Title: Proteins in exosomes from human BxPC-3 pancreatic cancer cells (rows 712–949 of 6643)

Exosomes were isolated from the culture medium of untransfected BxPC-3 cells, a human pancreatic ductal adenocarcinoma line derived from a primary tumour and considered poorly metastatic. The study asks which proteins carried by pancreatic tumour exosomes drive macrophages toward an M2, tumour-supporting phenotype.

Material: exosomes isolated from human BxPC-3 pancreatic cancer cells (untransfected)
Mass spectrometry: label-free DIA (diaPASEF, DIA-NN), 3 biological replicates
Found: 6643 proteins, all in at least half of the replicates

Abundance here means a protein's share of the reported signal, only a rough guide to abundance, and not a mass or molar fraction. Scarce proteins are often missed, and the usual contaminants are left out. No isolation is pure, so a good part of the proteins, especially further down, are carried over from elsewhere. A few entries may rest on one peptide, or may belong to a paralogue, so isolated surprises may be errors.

gene_name,description,share (%),known_location
GPI,Glucose-6-phosphate isomerase,0.025,cytoplasm and secreted
SETSIP,Protein SETSIP,0.025,cytoplasm and nucleus
AHCYL1,S-adenosylhomocysteine hydrolase-like protein 1,0.025,endoplasmic reticulum and cytoplasm
CORO7,Coronin-7,0.025,Golgi and cytoplasmic vesicle
SNRNP200,U5 small nuclear ribonucleoprotein 200 kDa helicase,0.025,nucleus
MBNL1,Muscleblind-like protein 1,0.025,nucleus and cytoplasm
TMED9,Transmembrane emp24 domain-containing protein 9,0.025,endoplasmic reticulum and Golgi
SH3BP1,SH3 domain-binding protein 1,0.025,cell projection and cell junction
EEF1B2,Elongation factor 1-beta,0.025,
PPP2CA,Serine/threonine-protein phosphatase 2A catalytic subunit alpha isoform,0.025,cytoplasm and nucleus
MTAP,S-methyl-5'-thioadenosine phosphorylase,0.025,cytoplasm and nucleus
RO60,RNA-binding protein RO60,0.025,cytoplasm
FHL1,Four and a half LIM domains protein 1,0.025,cytoplasm and nucleus
PPP1R7,Protein phosphatase 1 regulatory subunit 7,0.025,nucleus
IDH1,Isocitrate dehydrogenase [NADP] cytoplasmic,0.025,cytoplasm and cytosol
CLEC3B,Tetranectin,0.025,secreted
GNAS,Guanine nucleotide-binding protein G(s) subunit alpha isoforms short,0.025,cell membrane
PPIE,Peptidyl-prolyl cis-trans isomerase E,0.025,nucleus
CCL5,C-C motif chemokine 5,0.025,secreted
ATP6V1A,V-type proton ATPase catalytic subunit A,0.025,cytoplasm and cytosol
SCAMP2,Secretory carrier-associated membrane protein 2,0.025,Golgi and recycling endosome membrane
ACTR1A,Alpha-centractin,0.025,cytoplasm and cytoskeleton
PLEC,Plectin,0.025,cytoplasm and cytoskeleton
MAPK1,Mitogen-activated protein kinase 1,0.025,cytoplasm and cytoskeleton
HABP2,Factor VII-activating protease,0.025,secreted
ARHGEF1,Rho guanine nucleotide exchange factor 1,0.024,cytoplasm and membrane
GPX4,Phospholipid hydroperoxide glutathione peroxidase GPX4,0.024,mitochondrion and cytoplasm
SRSF2,Serine/arginine-rich splicing factor 2,0.024,nucleus and nucleoplasm
RAB18,Ras-related protein Rab-18,0.024,endoplasmic reticulum and Golgi
CRYZ,Quinone oxidoreductase,0.024,cytoplasm
TRA2A,Transformer-2 protein homolog alpha,0.024,nucleus
CHMP2B,Charged multivesicular body protein 2b,0.024,cytoplasm and cytosol
TARDBP,TAR DNA-binding protein 43,0.024,nucleus and cytoplasm
RBBP7,Histone-binding protein RBBP7,0.024,nucleus
PPIG,Peptidyl-prolyl cis-trans isomerase G,0.024,nucleus
FLNB,Filamin-B,0.024,cytoplasm and cell cortex
SH3BGRL,Adapter SH3BGRL,0.024,cytoplasm and cytosol
PPP2R2A,Serine/threonine-protein phosphatase 2A 55 kDa regulatory subunit B alpha isoform,0.024,
GART,Trifunctional purine biosynthetic protein adenosine-3,0.024,
MFGE8,Lactadherin,0.024,membrane and secreted
PCNA,Proliferating cell nuclear antigen,0.024,nucleus
SMC2,Structural maintenance of chromosomes protein 2,0.024,nucleus and cytoplasm
FKBP4,Peptidyl-prolyl cis-trans isomerase FKBP4,0.024,cytoplasm and cytosol
RAD23B,UV excision repair protein RAD23 homolog B,0.024,nucleus and cytoplasm
MTA2,Metastasis-associated protein MTA2,0.024,nucleus
ITGAX,Integrin alpha-X,0.024,membrane
PSMD6,26S proteasome non-ATPase regulatory subunit 6,0.024,
RCC1,Regulator of chromosome condensation,0.024,nucleus and chromosome
CD9,CD9 antigen,0.024,cell membrane and membrane
ACAT1,"Acetyl-CoA acetyltransferase, mitochondrial",0.024,mitochondrion
RABL6,Rab-like protein 6,0.024,cytoplasm and nucleus
SOD2,"Superoxide dismutase [Mn], mitochondrial",0.024,mitochondrion
ACTL6A,Actin-like protein 6A,0.024,nucleus
VPS25,Vacuolar protein-sorting-associated protein 25,0.024,cytoplasm and endosome membrane
SNX5,Sorting nexin-5,0.024,endosome and early endosome
BZW1,eIF5-mimic protein 2,0.024,
ZMPSTE24,CAAX prenyl protease 1 homolog,0.024,endoplasmic reticulum and nucleus
HYOU1,Hypoxia up-regulated protein 1,0.023,endoplasmic reticulum
AMY1B,Alpha-amylase 1B,0.023,secreted
AIMP1,Aminoacyl tRNA synthase complex-interacting multifunctional protein 1,0.023,nucleus and cytoplasm
NCKAP1L,Nck-associated protein 1-like,0.023,cell membrane and cytoplasm
CKB,Creatine kinase B-type,0.023,cytoplasm and cytosol
PXK,PX domain-containing protein kinase-like protein,0.023,cytoplasm and cell membrane
COPG1,Coatomer subunit gamma-1,0.023,cytoplasm and Golgi
RAD50,DNA repair protein RAD50,0.023,nucleus and chromosome
UTRN,Utrophin,0.023,postsynaptic cell membrane and cytoplasm
ABCF1,ATP-binding cassette sub-family F member 1,0.023,cytoplasm and nucleus
GAS7,Growth arrest-specific protein 7,0.023,cytoplasm
SLC44A1,Choline transporter-like protein 1,0.023,cell membrane and mitochondrion
UBE2L3,Ubiquitin-conjugating enzyme E2 L3,0.023,nucleus and cytoplasm
SEC31A,Protein transport protein Sec31A,0.023,cytoplasm and cytoplasmic vesicle
ADK,Adenosine kinase,0.023,nucleus and cytoplasm
SRSF10,Serine/arginine-rich splicing factor 10,0.023,nucleus and cytoplasm
GET3,ATPase GET3,0.023,cytoplasm and endoplasmic reticulum
MPG,DNA-3-methyladenine glycosylase,0.023,cytoplasm and mitochondrion
CNP,"2',3'-cyclic-nucleotide 3'-phosphodiesterase",0.023,membrane and melanosome
CRKL,Crk-like protein,0.023,
LYZ,Lysozyme C,0.023,secreted
RAB27A,Ras-related protein Rab-27A,0.023,membrane and melanosome
SF3B3,Splicing factor 3B subunit 3,0.023,nucleus
G3BP1,Ras GTPase-activating protein-binding protein 1,0.023,cytoplasm and cytosol
BCLAF1,Bcl-2-associated transcription factor 1,0.023,cytoplasm and nucleus
PAFAH1B1,Platelet-activating factor acetylhydrolase IB subunit beta,0.023,cytoplasm and cytoskeleton
SCARB1,Scavenger receptor class B member 1,0.023,
ERLIN2,Erlin-2,0.023,endoplasmic reticulum
SCAMP3,Secretory carrier-associated membrane protein 3,0.022,membrane
KRAS,GTPase KRas,0.022,cell membrane and endomembrane system
AP3D1,AP-3 complex subunit delta-1,0.022,cytoplasm and Golgi
HNRNPUL2,Heterogeneous nuclear ribonucleoprotein U-like protein 2,0.022,nucleus
SQOR,"Sulfide:quinone oxidoreductase, mitochondrial",0.022,mitochondrion
SDC2,Syndecan-2,0.022,membrane
EVI2B,Protein EVI2B,0.022,membrane
NQO1,NAD(P)H dehydrogenase [quinone] 1,0.022,cytoplasm and cytosol
CD276,CD276 antigen,0.022,membrane
CBX5,Chromobox protein homolog 5,0.022,nucleus and chromosome
MYO1F,Unconventional myosin-If,0.022,
DIP2B,Disco-interacting protein 2 homolog B,0.022,cell projection and dendrite
LAP3,Cytosol aminopeptidase,0.022,cytoplasm
SPP1,Osteopontin,0.022,secreted
CAMK2D,Calcium/calmodulin-dependent protein kinase type II subunit delta,0.022,cell membrane and sarcolemma
CPNE2,Copine-2,0.022,cytoplasm and nucleus
ETFA,"Electron transfer flavoprotein subunit alpha, mitochondrial",0.022,mitochondrion
STMN1,Stathmin,0.022,cytoplasm and cytoskeleton
DNAJC8,DnaJ homolog subfamily C member 8,0.022,nucleus
UMPS,Uridine 5'-monophosphate synthase,0.022,
ETF1,Eukaryotic peptide chain release factor subunit 1,0.022,cytoplasm
ACP1,Low molecular weight phosphotyrosine protein phosphatase,0.022,cytoplasm
RBM14,RNA-binding protein 14,0.022,nucleus and nucleolus
TM9SF3,Transmembrane 9 superfamily member 3,0.022,membrane
STXBP2,Syntaxin-binding protein 2,0.022,
DDX6,Probable ATP-dependent RNA helicase DDX6,0.022,cytoplasm and p-body
TNPO1,Transportin-1,0.022,cytoplasm and nucleus
LIPG,Endothelial lipase,0.022,secreted
C5AR1,C5a anaphylatoxin chemotactic receptor 1,0.022,cell membrane and cytoplasmic vesicle
MYO1E,Unconventional myosin-Ie,0.022,cytoplasm and cytoskeleton
CAD,Multifunctional protein CAD,0.022,cytoplasm and nucleus
EIF2B3,Translation initiation factor eIF2B subunit gamma,0.022,cytoplasm and cytosol
ABI1,Abl interactor 1,0.022,cytoplasm and nucleus
PARP4,Protein mono-ADP-ribosyltransferase PARP4,0.022,cytoplasm and nucleus
SULT1A1,Sulfotransferase 1A1,0.022,cytoplasm
CACYBP,Calcyclin-binding protein,0.022,nucleus and cytoplasm
BLVRA,Biliverdin reductase A,0.022,cytoplasm and cytosol
UBE2V1,Ubiquitin-conjugating enzyme E2 variant 1,0.022,nucleus
WASF2,Actin-binding protein WASF2,0.022,cytoplasm and cytoskeleton
GLA,Alpha-galactosidase A,0.022,lysosome
NAA15,"N-alpha-acetyltransferase 15, NatA auxiliary subunit",0.022,cytoplasm and nucleus
AK2,"Adenylate kinase 2, mitochondrial",0.022,mitochondrion
ELAVL1,ELAV-like protein 1,0.022,cytoplasm and nucleus
ELOC,Elongin-C,0.021,nucleus
SCPEP1,Retinoid-inducible serine carboxypeptidase,0.021,secreted
SEC16A,Protein transport protein Sec16A,0.021,endoplasmic reticulum and Golgi
SRP68,Signal recognition particle subunit SRP68,0.021,cytoplasm and nucleus
EEF1A2,Elongation factor 1-alpha 2,0.021,endoplasmic reticulum
SLC25A1,"Tricarboxylate transport protein, mitochondrial",0.021,mitochondrion
ALCAM,CD166 antigen,0.021,cell membrane and cell projection
PLXNB2,Plexin-B2,0.021,cell membrane
GOLGA7,Golgin subfamily A member 7,0.021,Golgi
SLC1A4,Neutral amino acid transporter A,0.021,membrane and melanosome
TECR,Very-long-chain enoyl-CoA reductase,0.021,endoplasmic reticulum
ARGLU1,Arginine and glutamate-rich protein 1,0.021,nucleus and chromosome
SNX9,Sorting nexin-9,0.021,cytoplasmic vesicle membrane and cell membrane
PGLS,6-phosphogluconolactonase,0.021,cytoplasm
PTGFRN,Prostaglandin F2 receptor negative regulator,0.021,endoplasmic reticulum and Golgi
SUMO2,Small ubiquitin-related modifier 2,0.021,nucleus and pml body
SMARCA5,SWI/SNF-related matrix-associated actin-dependent regulator of chromatin subfamily A member 5,0.021,nucleus and chromosome
HAT1,Histone acetyltransferase type B catalytic subunit,0.021,nucleus and mitochondrion
SRSF6,Serine/arginine-rich splicing factor 6,0.021,nucleus
IGSF8,Immunoglobulin superfamily member 8,0.021,cell membrane
FARSB,Phenylalanine--tRNA ligase beta subunit,0.021,cytoplasm
PPA2,"Inorganic pyrophosphatase 2, mitochondrial",0.021,mitochondrion
PSMB4,Proteasome subunit beta type-4,0.021,cytoplasm and nucleus
HUWE1,E3 ubiquitin-protein ligase HUWE1,0.021,cytoplasm and nucleus
CD36,Platelet glycoprotein 4,0.021,cell membrane and membrane raft
GNAI3,Guanine nucleotide-binding protein G(i) subunit alpha-3,0.021,cytoplasm and cell membrane
PDLIM1,PDZ and LIM domain protein 1,0.021,cytoplasm and cytoskeleton
ATP5PD,"ATP synthase peripheral stalk subunit d, mitochondrial",0.021,mitochondrion
RPS6KA1,Ribosomal protein S6 kinase alpha-1,0.021,nucleus and cytoplasm
CST3,Cystatin-C,0.021,secreted
PPM1G,Protein phosphatase 1G,0.021,cytoplasm and membrane
QARS1,Glutamine--tRNA ligase,0.021,cytoplasm and cytosol
CXCL10,C-X-C motif chemokine 10,0.021,secreted
ATP6V1E1,V-type proton ATPase subunit E 1,0.021,apical cell membrane and cytoplasmic vesicle
PDIA4,Protein disulfide-isomerase A4,0.021,endoplasmic reticulum and melanosome
TPM1,Tropomyosin alpha-1 chain,0.021,cytoplasm and cytoskeleton
PSMC6,26S proteasome regulatory subunit 10B,0.021,cytoplasm and nucleus
OSTF1,Osteoclast-stimulating factor 1,0.02,cytoplasm
ATP5MF,"ATP synthase F(0) complex subunit f, mitochondrial",0.02,mitochondrion
FCGR1A,High affinity immunoglobulin gamma Fc receptor I,0.02,cell membrane
MAT2A,S-adenosylmethionine synthase isoform type-2,0.02,
ERP44,Endoplasmic reticulum resident protein 44,0.02,endoplasmic reticulum
GMPS,GMP synthase [glutamine-hydrolyzing],0.02,cytoplasm and cytosol
MICAL1,[F-actin]-monooxygenase MICAL1,0.02,cytoplasm and cytoskeleton
CCAR2,Cell cycle and apoptosis regulator protein 2,0.02,nucleus and cytoplasm
RBM25,RNA-binding protein 25,0.02,nucleus and cytoplasm
WDR82,WD repeat-containing protein 82,0.02,nucleus and chromosome
ANP32A,Acidic leucine-rich nuclear phosphoprotein 32 family member A,0.02,nucleus and cytoplasm
GLB1,Beta-galactosidase,0.02,lysosome and cytoplasm
SERPINE2,Glia-derived nexin,0.02,secreted and extracellular space
IFITM3,Interferon-induced transmembrane protein 3,0.02,cell membrane and late endosome membrane
CPA1,Carboxypeptidase A1,0.02,secreted
PGLYRP2,N-acetylmuramoyl-L-alanine amidase,0.02,secreted and membrane
RAB21,Ras-related protein Rab-21,0.02,endoplasmic reticulum and Golgi
NUDT21,Cleavage and polyadenylation specificity factor subunit 5,0.02,nucleus and cytoplasm
DOCK8,Dedicator of cytokinesis protein 8,0.02,cytoplasm and cell membrane
RPL22L1,Ribosomal protein eL22-like,0.02,
SCP2,Sterol carrier protein 2,0.02,peroxisome and cytoplasm
STXBP3,Syntaxin-binding protein 3,0.02,cytoplasm and cytosol
PLTP,Phospholipid transfer protein,0.02,secreted and nucleus
NOP2,28S rRNA (cytosine(4447)-C(5))-methyltransferase,0.02,nucleus and nucleolus
CNTRL,Centriolin,0.02,cytoplasm and cytoskeleton
TNFRSF21,Tumor necrosis factor receptor superfamily member 21,0.02,cell membrane
IGF2R,Cation-independent mannose-6-phosphate receptor,0.02,Golgi and endosome membrane
ATP5F1C,"ATP synthase F(1) complex subunit gamma, mitochondrial",0.02,mitochondrion
MAPK3,Mitogen-activated protein kinase 3,0.02,cytoplasm and nucleus
CSNK2B,Casein kinase II subunit beta,0.02,nucleus
CYFIP1,Cytoplasmic FMR1-interacting protein 1,0.02,cytoplasm and perinuclear region
RAD23A,UV excision repair protein RAD23 homolog A,0.02,nucleus
SKIC8,Superkiller complex protein 8,0.02,nucleus and cytoplasm
PSMA5,Proteasome subunit alpha type-5,0.02,cytoplasm and nucleus
FEN1,Flap endonuclease 1,0.02,nucleus and nucleolus
MYDGF,Myeloid-derived growth factor,0.02,secreted and endoplasmic reticulum
KARS1,Lysine--tRNA ligase,0.02,cytoplasm and cytosol
SYNGR2,Synaptogyrin-2,0.02,cytoplasmic vesicle membrane and cytoplasmic vesicle
LCAT,Phosphatidylcholine-sterol acyltransferase,0.02,secreted
SRRM1,Serine/arginine repetitive matrix protein 1,0.019,nucleus
AGRN,Agrin,0.019,secreted and extracellular space
ACTG1,"Actin, cytoplasmic 2",0.019,cytoplasm and cytoskeleton
CSNK2A2,Casein kinase II subunit alpha',0.019,nucleus and cytoplasm
NCSTN,Nicastrin,0.019,membrane and cytoplasmic vesicle membrane
SRRT,Serrate RNA effector molecule homolog,0.019,nucleus and nucleoplasm
TAOK3,Serine/threonine-protein kinase TAO3,0.019,cytoplasm and cell membrane
LMNA,Prelamin-A/C,0.019,nucleus and nucleoplasm
CSRP1,Cysteine and glycine-rich protein 1,0.019,nucleus
CDC37,Hsp90 co-chaperone Cdc37,0.019,cytoplasm
CTSC,Dipeptidyl peptidase 1,0.019,lysosome
CAPNS1,Calpain small subunit 1,0.019,cytoplasm and cell membrane
MARCKSL1,MARCKS-related protein,0.019,cytoplasm and cytoskeleton
SMC4,Structural maintenance of chromosomes protein 4,0.019,nucleus and cytoplasm
SNRNP27,U4/U6.U5 small nuclear ribonucleoprotein 27 kDa protein,0.019,nucleus
SNAP23,Synaptosomal-associated protein 23,0.019,cell membrane and synapse
GLUD1,"Glutamate dehydrogenase 1, mitochondrial",0.019,mitochondrion and endoplasmic reticulum
HMGA1,High mobility group protein HMG-I/HMG-Y,0.019,nucleus and chromosome
LMAN1,Protein ERGIC-53,0.019,endoplasmic reticulum and Golgi
COLGALT1,Procollagen galactosyltransferase 1,0.019,endoplasmic reticulum
CPSF6,Cleavage and polyadenylation specificity factor subunit 6,0.019,nucleus and nucleoplasm
VPS26A,Vacuolar protein sorting-associated protein 26A,0.019,cytoplasm and endosome membrane
PSMD1,26S proteasome non-ATPase regulatory subunit 1,0.019,
BABAM2,BRISC and BRCA1-A complex member 2,0.019,cytoplasm and nucleus
STK10,Serine/threonine-protein kinase 10,0.019,cell membrane
CNN2,Calponin-2,0.019,
ESD,S-formylglutathione hydrolase,0.019,cytoplasm and cytoplasmic vesicle
TCAF2,TRPM8 channel-associated factor 2,0.019,cell membrane
IGFBP3,Insulin-like growth factor-binding protein 3,0.019,secreted and nucleus
ORM2,Alpha-1-acid glycoprotein 2,0.019,secreted
ATL3,Atlastin-3,0.019,endoplasmic reticulum
ARHGEF6,Rho guanine nucleotide exchange factor 6,0.019,cell projection and lamellipodium
DDX19A,ATP-dependent RNA helicase DDX19A,0.019,cytoplasm and nucleus
PPP6C,Serine/threonine-protein phosphatase 6 catalytic subunit,0.019,mitochondrion and cytoplasm